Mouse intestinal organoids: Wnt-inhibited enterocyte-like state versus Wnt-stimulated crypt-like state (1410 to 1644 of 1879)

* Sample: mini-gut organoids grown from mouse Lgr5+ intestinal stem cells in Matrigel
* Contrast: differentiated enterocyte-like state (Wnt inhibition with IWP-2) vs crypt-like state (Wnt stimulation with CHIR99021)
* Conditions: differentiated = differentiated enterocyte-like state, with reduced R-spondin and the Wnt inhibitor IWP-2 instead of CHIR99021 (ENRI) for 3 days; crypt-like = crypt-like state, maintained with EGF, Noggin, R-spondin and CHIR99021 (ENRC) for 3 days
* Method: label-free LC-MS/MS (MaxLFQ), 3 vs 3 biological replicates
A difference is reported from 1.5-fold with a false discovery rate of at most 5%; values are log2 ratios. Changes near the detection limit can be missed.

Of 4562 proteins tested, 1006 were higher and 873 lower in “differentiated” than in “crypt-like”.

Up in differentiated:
* Nudt14, Uridine diphosphate glucose pyrophosphatase NUDT14 [Q9D142] [+0.9, q=0.0005]
* Ehd1, EH domain-containing protein 1 [Q9WVK4] [+0.9, q=1e-06]
* Casp9, Caspase-9 [Q8C3Q9] [+0.9, q=0.003]
* Camk2d, Calcium/calmodulin-dependent protein kinase type II subunit delta [Q6PHZ2] [+0.9, q=5e-07]
* Rdh14, Retinol dehydrogenase 14 [Q9ERI6] [+0.9, q=4e-05]
* Alad, Delta-aminolevulinic acid dehydratase [P10518] [+0.9, q=5e-06]
* Sri, Sorcin [Q6P069] [+0.9, q=4e-07]
* Pex3, Peroxisomal biogenesis factor 3 [Q9QXY9] [+0.9, q=1e-05]
* Gvin1, Interferon-induced very large GTPase 1 [Q80SU7] [+0.9, q=4e-06]
* Pip4k2c, Phosphatidylinositol 5-phosphate 4-kinase type-2 gamma [Q91XU3] [+0.9, q=0.0005]
* Calm3/Calm2/Calm1, Calmodulin-3 [P0DP28] [+0.9, q=7e-06]
* Pld1, Phospholipase D1 [Q9Z280] [+0.9, q=2e-06]
* Ptgr3, Prostaglandin reductase-3 [Q8BGC4] [+0.9, q=5e-06]
* Samhd1, Deoxynucleoside triphosphate triphosphohydrolase SAMHD1 [Q60710] [+0.9, q=2e-06]
* Hip1r, Huntingtin-interacting protein 1-related protein [Q9JKY5] [+0.9, q=1e-06]
* Pex19, Peroxisomal biogenesis factor 19 [Q8VCI5] [+0.9, q=0.0006]
* Mtmr12, Myotubularin-related protein 12 [Q80TA6] [+0.9, q=0.007]
* Ca13, Carbonic anhydrase 13 [Q9D6N1] [+0.9, q=2e-05]
* Macrod1, ADP-ribose glycohydrolase MACROD1 [Q922B1] [+0.8, q=2e-05]
* Agpat1, 1-acyl-sn-glycerol-3-phosphate acyltransferase alpha [O35083] [+0.8, q=0.0004]
* Stat3, Signal transducer and activator of transcription 3 [P42227] [+0.8, q=8e-06]
* Mon2, Protein MON2 homolog [Q80TL7] [+0.8, q=0.0002]
* Txn, Thioredoxin [P10639] [+0.8, q=3e-06]
* Tubb3, Tubulin beta-3 chain [Q9ERD7] [+0.8, q=0.05]
* Mtnd4, NADH-ubiquinone oxidoreductase chain 4 [P03911] [+0.8, q=0.0001]
* Golga3, Golgin subfamily A member 3 [P55937] [+0.8, q=5e-05]
* Gng12, Guanine nucleotide-binding protein G(I)/G(S)/G(O) subunit gamma-12 [Q9DAS9] [+0.8, q=4e-07]
* Optn, Optineurin [Q8K3K8] [+0.8, q=0.0002]
* Map2k6, Dual specificity mitogen-activated protein kinase kinase 6 [P70236] [+0.8, q=0.001]
* Ap1b1, AP-1 complex subunit beta-1 [O35643] [+0.8, q=1e-05]
* Prkca, Protein kinase C alpha type [P20444] [+0.8, q=5e-06]
* Ndufb5, NADH dehydrogenase [ubiquinone] 1 beta subcomplex subunit 5, mitochondrial [Q9CQH3] [+0.8, q=7e-06]
* Tcaf2, TRPM8 channel-associated factor 2 [Q921K8] [+0.8, q=0.002]
* Tpmt, Thiopurine S-methyltransferase [O55060] [+0.8, q=0.0001]
* Gpr39, G-protein coupled receptor 39 [Q5U431] [+0.8, q=0.001]
* Cdc42bpb, Serine/threonine-protein kinase MRCK beta [Q7TT50] [+0.8, q=3e-05]
* Abhd6, Monoacylglycerol lipase ABHD6 [Q8R2Y0] [+0.8, q=0.0001]
* Sucla2, Succinate--CoA ligase [ADP-forming] subunit beta, mitochondrial [Q9Z2I9] [+0.8, q=9e-07]
* Cutc, Copper homeostasis protein cutC homolog [Q9D8X1] [+0.8, q=0.0006]
* Nt5c3a, Cytosolic 5'-nucleotidase 3A [Q9D020] [+0.8, q=0.0006]
* Ftl1, Ferritin light chain 1 [P29391] [+0.8, q=6e-07]
* Plpp2, Phospholipid phosphatase 2 [Q9DAX2] [+0.8, q=8e-05]
* Spint1, Kunitz-type protease inhibitor 1 [Q9R097] [+0.8, q=0.003]
* Ak3, GTP:AMP phosphotransferase AK3, mitochondrial [Q9WTP7] [+0.8, q=6e-07]
* Bckdk, Branched-chain alpha-ketoacid dehydrogenase kinase [O55028] [+0.8, q=5e-05]
* Prkaca, cAMP-dependent protein kinase catalytic subunit alpha [P05132] [+0.8, q=3e-06]
* Flad1, FAD synthase [Q8R123] [+0.8, q=0.0003]
* Pgrmc2, Membrane-associated progesterone receptor component 2 [Q80UU9] [+0.8, q=4e-07]
* Slc46a1, Proton-coupled folate transporter [Q6PEM8] [+0.8, q=0.002]
* Arf1/Arf3/Arf2, ADP-ribosylation factor 1 [P84078] [+0.8, q=0.001]
* Gstt2, Glutathione S-transferase theta-2 [Q61133] [+0.8, q=2e-06]
* Snap29, Synaptosomal-associated protein 29 [Q9ERB0] [+0.8, q=0.0001]
* Lta4h, Leukotriene A-4 hydrolase [P24527] [+0.8, q=7e-07]
* Dnm2, Dynamin-2 [P39054] [+0.8, q=4e-07]
* Afg2a, ATPase family gene 2 protein homolog A [Q3UMC0] [+0.8, q=7e-05]
* Acsf2, Medium-chain acyl-CoA ligase ACSF2, mitochondrial [Q8VCW8] [+0.8, q=6e-06]
* Tbc1d22a, TBC1 domain family member 22A [Q8R5A6] [+0.8, q=0.002]
* Pfkp, ATP-dependent 6-phosphofructokinase, platelet type [Q9WUA3] [+0.8, q=4e-07]
* Ndufb8, NADH dehydrogenase [ubiquinone] 1 beta subcomplex subunit 8, mitochondrial [Q9D6J5] [+0.8, q=1e-05]
* Cpped1, Serine/threonine-protein phosphatase CPPED1 [Q8BFS6] [+0.8, q=0.0001]
* Pcbd1, Pterin-4-alpha-carbinolamine dehydratase [P61458] [+0.8, q=4e-05]
* Pgd, 6-phosphogluconate dehydrogenase, decarboxylating [Q9DCD0] [+0.8, q=4e-07]
* Pts, 6-pyruvoyl tetrahydrobiopterin synthase [Q9R1Z7] [+0.8, q=5e-05]
* Atp5f1b, ATP synthase F(1) complex catalytic subunit beta, mitochondrial [P56480] [+0.8, q=4e-06]
* Tmlhe, Trimethyllysine dioxygenase, mitochondrial [Q91ZE0] [+0.8, q=0.0004]
* Sod2, Superoxide dismutase [Mn], mitochondrial [P09671] [+0.8, q=5e-07]
* Mlx, Max-like protein X [O08609] [+0.8, q=0.0006]
* Arpc1a, Actin-related protein 2/3 complex subunit 1A [Q9R0Q6] [+0.8, q=0.002]
* H6pd, GDH/6PGL endoplasmic bifunctional protein [Q8CFX1] [+0.8, q=1e-05]
* Ndufb3, NADH dehydrogenase [ubiquinone] 1 beta subcomplex subunit 3 [Q9CQZ6] [+0.8, q=1e-06]
* Fbxo22, F-box only protein 22 [Q78JE5] [+0.8, q=2e-05]
* Tbc1d8b, TBC1 domain family member 8B [A3KGB4] [+0.8, q=0.0004]
* Mapre2, Microtubule-associated protein RP/EB family member 2 [Q8R001] [+0.8, q=0.0001]
* Uqcrc2, Cytochrome b-c1 complex subunit 2, mitochondrial [Q9DB77] [+0.8, q=5e-07]
* Myo1d, Unconventional myosin-Id [Q5SYD0] [+0.8, q=4e-07]
* Vps25, Vacuolar protein-sorting-associated protein 25 [Q9CQ80] [+0.8, q=0.0002]
* Mpc1, Mitochondrial pyruvate carrier 1 [P63030] [+0.8, q=5e-05]
* Gdi1, Rab GDP dissociation inhibitor alpha [P50396] [+0.8, q=1e-05]
* Ndufa5, NADH dehydrogenase [ubiquinone] 1 alpha subcomplex subunit 5 [Q9CPP6] [+0.8, q=2e-05]
* Fuca1, Tissue alpha-L-fucosidase [Q99LJ1] [+0.8, q=0.004]
* Vps36, Vacuolar protein-sorting-associated protein 36 [Q91XD6] [+0.8, q=0.0001]
* Ak2, Adenylate kinase 2, mitochondrial [Q9WTP6] [+0.8, q=5e-07]
* Mgat2, Alpha-1,6-mannosyl-glycoprotein 2-beta-N-acetylglucosaminyltransferase [Q921V5] [+0.8, q=0.0001]
* Ap1m2, AP-1 complex subunit mu-2 [Q9WVP1] [+0.8, q=1e-06]
* Erlin2, Erlin-2 [Q8BFZ9] [+0.8, q=5e-07]
* Hibch, 3-hydroxyisobutyryl-CoA hydrolase, mitochondrial [Q8QZS1] [+0.8, q=8e-06]
* Acox2, Peroxisomal acyl-coenzyme A oxidase 2 [Q9QXD1] [+0.8, q=5e-05]
* Cps1, Carbamoyl-phosphate synthase [ammonia], mitochondrial [Q8C196] [+0.8, q=5e-07]
* Myo18a, Unconventional myosin-XVIIIa [Q9JMH9] [+0.8, q=8e-06]
* Stim1, Stromal interaction molecule 1 [P70302] [+0.8, q=1e-05]
* Cast, Calpastatin [P51125] [+0.8, q=3e-06]
* Rida, 2-iminobutanoate/2-iminopropanoate deaminase [P52760] [+0.8, q=0.002]
* Selenot, Thioredoxin reductase-like selenoprotein T [P62342] [+0.8, q=0.001]
* Naxe, NAD(P)H-hydrate epimerase [Q8K4Z3] [+0.8, q=1e-05]
* Pgm2, Phosphopentomutase [Q7TSV4] [+0.8, q=5e-07]
* Ldha, L-lactate dehydrogenase A chain [P06151] [+0.8, q=5e-07]
* Ezr, Ezrin [P26040] [+0.8, q=5e-07]
* Os9, Protein OS-9 [Q8K2C7] [+0.8, q=2e-05]
* Hdlbp, Vigilin [Q8VDJ3] [+0.8, q=5e-07]
* Naga, Alpha-N-acetylgalactosaminidase [Q9QWR8] [+0.8, q=5e-06]
* Map2k3, Dual specificity mitogen-activated protein kinase kinase 3 [O09110] [+0.8, q=5e-06]
* Stk38, Serine/threonine-protein kinase 38 [Q91VJ4] [+0.8, q=7e-05]
* Scg2, Secretogranin-2 [Q03517] [+0.8, q=0.005]
* Rufy3, Protein RUFY3 [Q9D394] [+0.8, q=0.002]
* Gatd1, Glutamine amidotransferase-like class 1 domain-containing protein 1 [Q8BFQ8] [+0.8, q=0.01]
* Trim56, E3 ubiquitin-protein ligase TRIM56 [Q80VI1] [+0.8, q=0.003]
* Dhrs7b, Dehydrogenase/reductase SDR family member 7B [Q99J47] [+0.8, q=6e-06]
* Tom1l1, TOM1-like protein 1 [Q923U0] [+0.8, q=0.0002]
* Ist1, IST1 homolog [Q9CX00] [+0.8, q=1e-06]
* Lap3, Cytosol aminopeptidase [Q9CPY7] [+0.8, q=5e-07]
* Rabep2, Rab GTPase-binding effector protein 2 [Q91WG2] [+0.8, q=0.001]
* Nudt12, NAD-capped RNA hydrolase NUDT12 [Q9DCN1] [+0.8, q=0.002]
* Slc12a9, Solute carrier family 12 member 9 [Q99MR3] [+0.8, q=0.002]
* Stard4, StAR-related lipid transfer protein 4 [Q99JV5] [+0.8, q=0.01]
* Tmem106b, Transmembrane protein 106B [Q80X71] [+0.8, q=0.04]
* Glo1, Lactoylglutathione lyase [Q9CPU0] [+0.8, q=6e-06]
* Lpgat1, Acyl-CoA:lysophosphatidylglycerol acyltransferase 1 [Q91YX5] [+0.8, q=0.0006]

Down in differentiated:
* Mfn1, Mitofusin-1 [Q811U4] [-0.7, q=0.002]
* Dpf2, Zinc finger protein ubi-d4 [Q61103] [-0.7, q=5e-05]
* Elavl1, ELAV-like protein 1 [P70372] [-0.7, q=8e-07]
* Cdc5l, Cell division cycle 5-like protein [Q6A068] [-0.7, q=2e-06]
* Cacybp, Calcyclin-binding protein [Q9CXW3] [-0.7, q=9e-07]
* Prpf3, U4/U6 small nuclear ribonucleoprotein Prp3 [Q922U1] [-0.7, q=4e-06]
* Btf3l4, Transcription factor BTF3 homolog 4 [Q9CQH7] [-0.7, q=0.0005]
* Dhx36, ATP-dependent DNA/RNA helicase DHX36 [Q8VHK9] [-0.7, q=0.001]
* Gatad2a, Transcriptional repressor p66 alpha [Q8CHY6] [-0.7, q=1e-05]
* Adpgk, ADP-dependent glucokinase [Q8VDL4] [-0.7, q=2e-05]
* Clasp1, CLIP-associating protein 1 [Q80TV8] [-0.7, q=0.003]
* Tmtc3, Protein O-mannosyl-transferase TMTC3 [Q8BRH0] [-0.7, q=0.0001]
* Rtn4, Reticulon-4 [Q99P72] [-0.7, q=3e-06]
* Romo1, Reactive oxygen species modulator 1 [P60603] [-0.7, q=0.0002]
* Khdrbs1, KH domain-containing, RNA-binding, signal transduction-associated protein 1 [Q60749] [-0.7, q=1e-05]
* Chchd2, Coiled-coil-helix-coiled-coil-helix domain-containing protein 2 [Q9D1L0] [-0.7, q=2e-05]
* Anapc5, Anaphase-promoting complex subunit 5 [Q8BTZ4] [-0.7, q=0.001]
* Las1l, Ribosomal biogenesis protein LAS1L [A2BE28] [-0.7, q=0.0002]
* Rpp14, Ribonuclease P protein subunit p14 [Q9CQH8] [-0.7, q=0.007]
* Eral1, GTPase Era, mitochondrial [Q9CZU4] [-0.7, q=5e-06]
* Alyref, THO complex subunit 4 [O08583] [-0.7, q=1e-05]
* Gnai3, Guanine nucleotide-binding protein G(i) subunit alpha-3 [Q9DC51] [-0.7, q=3e-05]
* Sun1, SUN domain-containing protein 1 [Q9D666] [-0.7, q=0.005]
* Snw1, SNW domain-containing protein 1 [Q9CSN1] [-0.7, q=8e-06]
* Mat2a, S-adenosylmethionine synthase isoform type-2 [Q3THS6] [-0.7, q=1e-06]
* Rpl39, Large ribosomal subunit protein eL39 [P62892] [-0.7, q=0.002]
* Trim33, E3 ubiquitin-protein ligase TRIM33 [Q99PP7] [-0.7, q=0.0002]
* Cyp51a1, Lanosterol 14-alpha demethylase [Q8K0C4] [-0.7, q=4e-06]
* Nucks1, Nuclear ubiquitous casein and cyclin-dependent kinase substrate 1 [Q80XU3] [-0.7, q=8e-05]
* Map1s, Microtubule-associated protein 1S [Q8C052] [-0.7, q=0.0001]
* Gar1, H/ACA ribonucleoprotein complex subunit 1 [Q9CY66] [-0.7, q=5e-06]
* Polr1f, DNA-directed RNA polymerase I subunit RPA43 [Q78WZ7] [-0.7, q=0.004]
* Ncapd3, Condensin-2 complex subunit D3 [Q6ZQK0] [-0.7, q=0.001]
* Ythdc1, YTH domain-containing protein 1 [E9Q5K9] [-0.7, q=0.0002]
* Sap130, Histone deacetylase complex subunit SAP130 [Q8BIH0] [-0.7, q=0.002]
* Grsf1, G-rich sequence factor 1 [Q8C5Q4] [-0.7, q=0.004]
* Ankrd17, Ankyrin repeat domain-containing protein 17 [Q99NH0] [-0.7, q=0.008]
* Rpl30, Large ribosomal subunit protein eL30 [P62889] [-0.7, q=1e-06]
* Chek2, Serine/threonine-protein kinase Chk2 [Q9Z265] [-0.7, q=0.007]
* Tra2a, Transformer-2 protein homolog alpha [Q6PFR5] [-0.7, q=0.0002]
* Adgrg1, Adhesion G-protein coupled receptor G1 [Q8K209] [-0.7, q=0.0006]
* Pbdc1, Protein PBDC1 [Q9D0B6] [-0.7, q=1e-05]
* Tcea1, Transcription elongation factor A protein 1 [P10711] [-0.7, q=1e-05]
* Fip1l1, Pre-mRNA 3'-end-processing factor FIP1 [Q9D824] [-0.7, q=5e-05]
* Chd4, Chromodomain-helicase-DNA-binding protein 4 [Q6PDQ2] [-0.7, q=1e-06]
* Lgals9, Galectin-9 [O08573] [-0.7, q=1e-05]
* Itgb1, Integrin beta-1 [P09055] [-0.7, q=1e-06]
* Ptbp1, Polypyrimidine tract-binding protein 1 [P17225] [-0.7, q=4e-05]
* Clcc1, Chloride channel CLIC-like protein 1 [Q99LI2] [-0.7, q=7e-05]
* Xrn2, 5'-3' exoribonuclease 2 [Q9DBR1] [-0.7, q=2e-06]
* Sfpq, Splicing factor, proline- and glutamine-rich [Q8VIJ6] [-0.7, q=1e-06]
* Prpf19, Pre-mRNA-processing factor 19 [Q99KP6] [-0.7, q=1e-06]
* Ube2s, Ubiquitin-conjugating enzyme E2 S [Q921J4] [-0.7, q=0.006]
* Polr1c, DNA-directed RNA polymerases I and III subunit RPAC1 [P52432] [-0.7, q=0.0005]
* Safb2, Scaffold attachment factor B2 [Q80YR5] [-0.7, q=0.0003]
* Isyna1, Inositol-3-phosphate synthase 1 [Q9JHU9] [-0.7, q=2e-05]
* Slc16a3, Monocarboxylate transporter 4 [P57787] [-0.7, q=1e-05]
* Npm3, Nucleoplasmin-3 [Q9CPP0] [-0.7, q=1e-05]
* Isy1, Pre-mRNA-splicing factor ISY1 homolog [Q69ZQ2] [-0.7, q=0.0002]
* Ruvbl1, RuvB-like 1 [P60122] [-0.7, q=9e-06]
* Fbll1, RNA 2'-O-methyltransferase FBLL1 [Q80WS3] [-0.7, q=0.0009]
* Tomm34, Mitochondrial import receptor subunit TOM34 [Q9CYG7] [-0.7, q=0.0006]
* Ddx42, ATP-dependent RNA helicase DDX42 [Q810A7] [-0.7, q=5e-06]
* Dnajc10, DnaJ homolog subfamily C member 10 [Q9DC23] [-0.7, q=3e-05]
* Ssb, Lupus La protein homolog [P32067] [-0.7, q=1e-05]
* Hnrnpu, Heterogeneous nuclear ribonucleoprotein U [Q8VEK3] [-0.7, q=1e-06]
* Gtf2f2, General transcription factor IIF subunit 2 [Q8R0A0] [-0.7, q=0.0006]
* Sorl1, Sortilin-related receptor [O88307] [-0.7, q=0.0008]
* Nup188, Nucleoporin NUP188 [Q6ZQH8] [-0.7, q=6e-05]
* Phgdh, D-3-phosphoglycerate dehydrogenase [Q61753] [-0.7, q=2e-06]
* Cdcp1, CUB domain-containing protein 1 [Q5U462] [-0.7, q=0.0003]
* Srrm1, Serine/arginine repetitive matrix protein 1 [Q52KI8] [-0.7, q=4e-06]
* Hnrnpa1, Heterogeneous nuclear ribonucleoprotein A1 [P49312] [-0.7, q=7e-06]
* Cdk9, Cyclin-dependent kinase 9 [Q99J95] [-0.6, q=6e-05]
* Umps, Uridine 5'-monophosphate synthase [P13439] [-0.6, q=3e-06]
* Ctcf, Transcriptional repressor CTCF [Q61164] [-0.6, q=4e-05]
* Larp1, La-related protein 1 [Q6ZQ58] [-0.6, q=2e-06]
* Snrpd2, Small nuclear ribonucleoprotein Sm D2 [P62317] [-0.6, q=3e-06]
* Pnn, Pinin [O35691] [-0.6, q=5e-06]
* Incenp, Inner centromere protein [Q9WU62] [-0.6, q=0.05]
* Rrp7a, Ribosomal RNA-processing protein 7 homolog A [Q9D1C9] [-0.6, q=0.0003]
* Pycr1, Pyrroline-5-carboxylate reductase 1, mitochondrial [Q922W5] [-0.6, q=0.0008]
* Ptrh2, Peptidyl-tRNA hydrolase 2, mitochondrial [Q8R2Y8] [-0.6, q=5e-05]
* Safb, Scaffold attachment factor B1 [D3YXK2] [-0.6, q=4e-06]
* Ints14, Integrator complex subunit 14 [Q8R3P6] [-0.6, q=0.02]
* Sp1, Transcription factor Sp1 [O89090] [-0.6, q=0.0001]
* Tpm4, Tropomyosin alpha-4 chain [Q6IRU2] [-0.6, q=6e-05]
* Mad1l1, Mitotic spindle assembly checkpoint protein MAD1 [Q9WTX8] [-0.6, q=5e-05]
* Thumpd1, THUMP domain-containing protein 1 [Q99J36] [-0.6, q=2e-05]
* Xrcc6, X-ray repair cross-complementing protein 6 [P23475] [-0.6, q=3e-05]
* Rtf1, RNA polymerase-associated protein RTF1 homolog [A2AQ19] [-0.6, q=0.005]
* Gipc1, PDZ domain-containing protein GIPC1 [Q9Z0G0] [-0.6, q=0.0005]
* Cwc15, Spliceosome-associated protein CWC15 homolog [Q9JHS9] [-0.6, q=0.0003]
* Idi1, Isopentenyl-diphosphate Delta-isomerase 1 [P58044] [-0.6, q=1e-05]
* Tmem33, Transmembrane protein 33 [Q9CR67] [-0.6, q=4e-05]
* Jpt2, Jupiter microtubule associated homolog 2 [Q6PGH2] [-0.6, q=0.002]
* Arpp19, cAMP-regulated phosphoprotein 19 [P56212] [-0.6, q=0.0002]
* Taf9/Taf9b, Transcription initiation factor TFIID subunit 9 [Q8VI33] [-0.6, q=0.002]
* Rbm17, Splicing factor 45 [Q8JZX4] [-0.6, q=2e-05]
* Atxn2l, Ataxin-2-like protein [Q7TQH0] [-0.6, q=6e-06]
* Defa29, Alpha-defensin 29 [P17533] [-0.6, q=0.002]
* Aqr, RNA helicase aquarius [Q8CFQ3] [-0.6, q=3e-05]
* Snx27, Sorting nexin-27 [Q3UHD6] [-0.6, q=0.0007]
* Marf1, Meiosis regulator and mRNA stability factor 1 [Q8BJ34] [-0.6, q=0.0006]
* Ibtk, Inhibitor of Bruton tyrosine kinase [Q6ZPR6] [-0.6, q=0.01]
* Cpsf3, Cleavage and polyadenylation specificity factor subunit 3 [Q9QXK7] [-0.6, q=0.01]
* Anapc1, Anaphase-promoting complex subunit 1 [P53995] [-0.6, q=0.0006]
* Elp1, Elongator complex protein 1 [Q7TT37] [-0.6, q=1e-05]
* Ppie, Peptidyl-prolyl cis-trans isomerase E [Q9QZH3] [-0.6, q=0.0002]
* Lamtor3, Ragulator complex protein LAMTOR3 [O88653] [-0.6, q=0.0008]
* Med1, Mediator of RNA polymerase II transcription subunit 1 [Q925J9] [-0.6, q=0.002]
* Ubap2l, Ubiquitin-associated protein 2-like [Q80X50] [-0.6, q=2e-05]
* Matr3, Matrin-3 [Q8K310] [-0.6, q=2e-06]
* Dpp7, Dipeptidyl peptidase 2 [Q9ET22] [-0.6, q=0.04]
* Fau, Ubiquitin-like FUBI-ribosomal protein eS30 fusion protein [P62862] [-0.6, q=2e-05]
* Rps29, Small ribosomal subunit protein uS14 [P62274] [-0.6, q=0.0002]
* Hdac6, Protein deacetylase HDAC6 [Q9Z2V5] [-0.6, q=0.008]
* Pak2, Serine/threonine-protein kinase PAK 2 [Q8CIN4] [-0.6, q=2e-06]